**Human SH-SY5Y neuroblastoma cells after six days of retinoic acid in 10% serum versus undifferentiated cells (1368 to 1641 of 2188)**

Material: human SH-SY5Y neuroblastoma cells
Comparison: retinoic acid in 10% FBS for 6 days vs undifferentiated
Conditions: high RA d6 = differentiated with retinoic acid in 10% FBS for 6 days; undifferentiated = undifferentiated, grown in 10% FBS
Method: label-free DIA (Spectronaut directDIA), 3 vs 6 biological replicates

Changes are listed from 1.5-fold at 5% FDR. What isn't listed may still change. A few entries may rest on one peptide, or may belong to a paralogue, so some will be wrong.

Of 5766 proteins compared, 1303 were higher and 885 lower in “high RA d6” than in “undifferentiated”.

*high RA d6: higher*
EHBP1L1 | 2.2x, 3/3 agree
GFER | 2.2x, 3/3 agree
HSD17B7 | 2.2x, 3/3 agree
CYB5B | 2.2x, 3/3 agree
B3GALT6 | 2.2x, 3/3 agree
GOLGA5 | 2.2x, 3/3 agree
DCUN1D3 | 2.2x, 3/3 agree
ERGIC1 | 2.2x, 3/3 agree
LPCAT1 | 2.2x, 3/3 agree
MCAT | 2.2x, 3/3 agree
NCBP2AS2 | 2.2x, 3/3 agree
CD151 | 2.2x, 3/3 agree
PRXL2A | 2.1x, 3/3 agree
GOLGB1 | 2.1x, 3/3 agree
CPT2 | 2.1x, 3/3 agree
LRRC59 | 2.1x, 3/3 agree
NT5E | 2.1x, 3/3 agree
HSPA5 | 2.1x, 3/3 agree
TMEM109 | 2.1x, 3/3 agree
GLB1 | 2.1x, 3/3 agree
ASAH1 | 2.1x, 3/3 agree
CLCC1 | 2.1x, 3/3 agree
SLC35B1 | 2.1x, 3/3 agree
LGALS3BP | 2.1x, 3/3 agree
GNAQ | 2.1x, 3/3 agree
SYNGR3 | 2.1x, 3/3 agree
PCCB | 2.1x, 3/3 agree
DHODH | 2.1x, 3/3 agree
SDHD | 2.1x, 3/3 agree
NDUFA8 | 2.1x, 3/3 agree
TGS1 | 2.1x, 3/3 agree
HERC2 | 2.1x, 3/3 agree
DPYSL3 | 2.1x, 3/3 agree
AUH | 2.1x, 3/3 agree
GORASP1 | 2.1x, 3/3 agree
GOLGA7 | 2.1x, 3/3 agree
PDIA4 | 2.1x, 3/3 agree
GOLGA2 | 2.1x, 3/3 agree
CLCN7 | 2.1x, 3/3 agree
MYT1 | 2.1x, 3/3 agree
TMEM51 | 2.1x, 3/3 agree
CLCN6 | 2.1x, 3/3 agree
GK | 2.1x, 3/3 agree
ECI1 | 2.1x, 3/3 agree
PRKACA | 2.1x, 3/3 agree
MARVELD1 | 2.1x, 3/3 agree
PDLIM3 | 2.1x, 3/3 agree
NDUFS7 | 2.1x, 3/3 agree
ZNF318 | 2.1x, 3/3 agree
VANGL2 | 2.1x, 3/3 agree
COX7A2 | 2.1x, 3/3 agree
GOLM2 | 2.1x, 3/3 agree
TRIOBP | 2.1x, 3/3 agree
DCAF7 | 2.1x, 3/3 agree
MICU1 | 2.1x, 3/3 agree
IKBIP | 2.1x, 3/3 agree
PSEN1 | 2.1x, 3/3 agree
CPNE2 | 2.1x, 3/3 agree
SCPEP1 | 2.1x, 3/3 agree
RER1 | 2.1x, 3/3 agree
MRPL33 | 2.1x, 3/3 agree
TIMM22 | 2.1x, 3/3 agree
MFN2 | 2.1x, 3/3 agree
GLA | 2.1x, 3/3 agree
ATP2C1 | 2.1x, 3/3 agree
MTFP1 | 2.1x, 3/3 agree
ATP5PO | 2.1x, 3/3 agree
SEC22B | 2.1x, 3/3 agree
AKAP1 | 2.1x, 3/3 agree
RHOC | 2.1x, 3/3 agree
CPVL | 2.1x, 3/3 agree
CD63 | 2.1x, 3/3 agree
PDS5B | 2.1x, 3/3 agree
PPOX | 2.1x, 3/3 agree
IGSF3 | 2.1x, 3/3 agree
RAB23 | 2.1x, 3/3 agree
P4HA1 | 2.1x, 3/3 agree
MRPL40 | 2.1x, 3/3 agree
SAR1B | 2.1x, 3/3 agree
SPOUT1 | 2.1x, 3/3 agree
QSOX2 | 2.1x, 3/3 agree
LONP2 | 2.1x, 3/3 agree
SIPA1L2 | 2.1x, 3/3 agree
LGALS1 | 2.1x, 3/3 agree
NDUFA10 | 2.1x, 3/3 agree
PLXNA3 | 2.1x, 3/3 agree
CACNA2D1 | 2.1x, 3/3 agree
COQ7 | 2.1x, 3/3 agree
CYFIP2 | 2.1x, 3/3 agree
MT-CO2 | 2.1x, 3/3 agree
ATL1 | 2x, 3/3 agree
PCCA | 2x, 3/3 agree
RFLNB | 2x, 3/3 agree
NDUFA3 | 2x, 3/3 agree
STX2 | 2x, 3/3 agree
LRRC8C | 2x, 3/3 agree
NDUFS4 | 2x, 3/3 agree
CNN2 | 2x, 3/3 agree
TM9SF3 | 2x, 3/3 agree
TMEM165 | 2x, 3/3 agree
EMC10 | 2x, 3/3 agree
FAM169A | 2x, 3/3 agree
FAF2 | 2x, 3/3 agree
PRR11 | 2x, 3/3 agree
GALNS | 2x, 3/3 agree
RAB5B | 2x, 3/3 agree
DNAJA3 | 2x, 3/3 agree
OGDH | 2x, 3/3 agree
TMT1A | 2x, 3/3 agree
HECTD4 | 2x, 3/3 agree
LARS2 | 2x, 3/3 agree
EMC2 | 2x, 3/3 agree
EMD | 2x, 3/3 agree
POLG2 | 2x, 3/3 agree
TMEM192 | 2x, 3/3 agree
RAP1B | 2x, 3/3 agree
ESYT1 | 2x, 3/3 agree
GALNT1 | 2x, 3/3 agree
DLST | 2x, 3/3 agree
PLEKHA6 | 2x, 3/3 agree
ACP2 | 2x, 3/3 agree
FBXO2 | 2x, 3/3 agree
ALDH1B1 | 2x, 3/3 agree
BCAT2 | 2x, 3/3 agree
RAB4B | 2x, 3/3 agree
TMX2 | 2x, 3/3 agree
GPC2 | 2x, 3/3 agree
IMMT | 2x, 3/3 agree
TMEM179B | 2x, 3/3 agree
SPCS3 | 2x, 3/3 agree
ATP1B1 | 2x, 3/3 agree
KIF22 | 2x, 3/3 agree
FOXRED1 | 2x, 3/3 agree
MRPL34 | 2x, 3/3 agree
PCYOX1 | 2x, 3/3 agree
SUMF1 | 2x, 3/3 agree
DNAJC11 | 2x, 3/3 agree

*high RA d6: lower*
ESD | 1.6x, 3/3 agree
PMM2 | 1.6x, 3/3 agree
CNOT3 | 1.6x, 3/3 agree
SHPK | 1.6x, 3/3 agree
BUB3 | 1.6x, 3/3 agree
BRIX1 | 1.6x, 3/3 agree
UBE2I | 1.6x, 3/3 agree
CASKIN2 | 1.6x, 3/3 agree
DEK | 1.6x, 3/3 agree
SPTBN2 | 1.6x, 3/3 agree
TBCE | 1.6x, 3/3 agree
CALD1 | 1.6x, 3/3 agree
PPME1 | 1.6x, 3/3 agree
CDK2 | 1.6x, 3/3 agree
GFUS | 1.6x, 3/3 agree
NME7 | 1.6x, 3/3 agree
NSFL1C | 1.6x, 3/3 agree
UBE2N | 1.6x, 3/3 agree
ENAH | 1.6x, 3/3 agree
ZEB2 | 1.6x, 3/3 agree
COIL | 1.6x, 3/3 agree
EIF3A | 1.6x, 3/3 agree
AHCY | 1.6x, 3/3 agree
RPL27A | 1.6x, 3/3 agree
CLIC4 | 1.6x, 3/3 agree
BLOC1S4 | 1.6x, 3/3 agree
DNPH1 | 1.6x, 3/3 agree
CNOT7 | 1.6x, 3/3 agree
RPL18A | 1.6x, 3/3 agree
CRK | 1.6x, 3/3 agree
RNF214 | 1.6x, 3/3 agree
FTSJ3 | 1.6x, 3/3 agree
ARFIP1 | 1.6x, 3/3 agree
POLR1F | 1.6x, 3/3 agree
KIF1A | 1.6x, 3/3 agree
SUPT16H | 1.6x, 3/3 agree
TMEM123 | 1.6x, 3/3 agree
USP11 | 1.6x, 3/3 agree
CFAP298 | 1.6x, 3/3 agree
SGTA | 1.6x, 3/3 agree
DUT | 1.6x, 3/3 agree
DCK | 1.6x, 3/3 agree
UBE2A | 1.6x, 3/3 agree
CIAO2B | 1.6x, 3/3 agree
RPLP2 | 1.6x, 3/3 agree
RAN | 1.6x, 3/3 agree
SEC23B | 1.6x, 3/3 agree
CAB39L | 1.6x, 3/3 agree
CDK11B | 1.6x, 3/3 agree
UGDH | 1.6x, 3/3 agree
ZNF207 | 1.6x, 3/3 agree
PPP1R7 | 1.6x, 3/3 agree
CCT8 | 1.6x, 3/3 agree
RPL35A | 1.6x, 3/3 agree
HMBS | 1.6x, 3/3 agree
RPL7 | 1.6x, 3/3 agree
CHORDC1 | 1.6x, 3/3 agree
POLD3 | 1.6x, 3/3 agree
FKBP4 | 1.6x, 3/3 agree
PFDN1 | 1.6x, 3/3 agree
DDX56 | 1.6x, 3/3 agree
ADH5 | 1.6x, 3/3 agree
UBXN1 | 1.6x, 3/3 agree
GNG4 | 1.6x, 3/3 agree
COPS2 | 1.6x, 3/3 agree
PITPNB | 1.6x, 3/3 agree
AFG2A | 1.6x, 3/3 agree
UBE2V2 | 1.6x, 3/3 agree
STIP1 | 1.6x, 3/3 agree
PROX1 | 1.6x, 3/3 agree
PPP4R3A | 1.6x, 3/3 agree
PIR | 1.6x, 3/3 agree
UROD | 1.6x, 3/3 agree
DDX27 | 1.6x, 3/3 agree
CEP44 | 1.6x, 3/3 agree
GEMIN2 | 1.6x, 3/3 agree
RPL6 | 1.6x, 3/3 agree
NAA40 | 1.6x, 3/3 agree
ARPC1A | 1.6x, 3/3 agree
CPSF6 | 1.6x, 3/3 agree
EIF3G | 1.6x, 3/3 agree
MSH2 | 1.6x, 3/3 agree
RPL34 | 1.6x, 3/3 agree
FBXO30 | 1.6x, 3/3 agree
KHSRP | 1.6x, 3/3 agree
NOC2L | 1.6x, 3/3 agree
NME1-NME2 | 1.6x, 3/3 agree
RPL32 | 1.6x, 3/3 agree
PLCXD3 | 1.6x, 3/3 agree
MYL6 | 1.6x, 3/3 agree
PTPA | 1.6x, 3/3 agree
DSTN | 1.6x, 3/3 agree
EXOSC5 | 1.6x, 3/3 agree
PREP | 1.6x, 3/3 agree
CRIPT | 1.6x, 3/3 agree
THOP1 | 1.6x, 3/3 agree
NGDN | 1.6x, 3/3 agree
PRPF39 | 1.6x, 3/3 agree
DCAF13 | 1.6x, 3/3 agree
TNPO3 | 1.6x, 3/3 agree
POLR2M | 1.6x, 3/3 agree
PTCD3 | 1.6x, 3/3 agree
CCT2 | 1.5x, 3/3 agree
YWHAQ | 1.5x, 3/3 agree
PPP6C | 1.5x, 3/3 agree
RNASEH2C | 1.5x, 3/3 agree
RRP9 | 1.5x, 3/3 agree
BRD3 | 1.5x, 3/3 agree
PSMA4 | 1.5x, 3/3 agree
NAE1 | 1.5x, 3/3 agree
CIAO1 | 1.5x, 3/3 agree
BCLAF1 | 1.5x, 3/3 agree
RPL10 | 1.5x, 3/3 agree
SEC16A | 1.5x, 3/3 agree
LZTFL1 | 1.5x, 3/3 agree
YWHAB | 1.5x, 3/3 agree
ELOC | 1.5x, 3/3 agree
SKIC8 | 1.5x, 3/3 agree
RPL18 | 1.5x, 3/3 agree
NDC80 | 1.5x, 3/3 agree
DDX31 | 1.5x, 3/3 agree
CLP1 | 1.5x, 3/3 agree
BDH2 | 1.5x, 3/3 agree
HSPA4 | 1.5x, 3/3 agree
NTMT1 | 1.5x, 3/3 agree
EPM2AIP1 | 1.5x, 3/3 agree
HSPA8 | 1.5x, 3/3 agree
GMPS | 1.5x, 3/3 agree
MAP3K7 | 1.5x, 3/3 agree
EIF4G2 | 1.5x, 3/3 agree
EEF1D | 1.5x, 3/3 agree
JPT1 | 1.5x, 3/3 agree
SGF29 | 1.5x, 3/3 agree
FRY | 1.5x, 3/3 agree
ERCC6L | 1.5x, 3/3 agree
IPO9 | 1.5x, 3/3 agree
PSMD9 | 1.5x, 3/3 agree